Title: Gm12728, Peptidyl-prolyl cis-trans isomerase in Mus musculus [V9GXC1]

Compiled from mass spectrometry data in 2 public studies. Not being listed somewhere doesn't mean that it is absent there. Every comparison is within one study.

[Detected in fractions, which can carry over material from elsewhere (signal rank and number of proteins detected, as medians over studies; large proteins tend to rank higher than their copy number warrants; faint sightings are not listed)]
- B16-F10 cells, extracellular vesicles: no. 32 of 1300 (1 study)
- Melan-A cells, extracellular vesicles: no. 33 of 830 (1 study)
- striatum, synaptosomes: no. 320 of 7800 (1 study)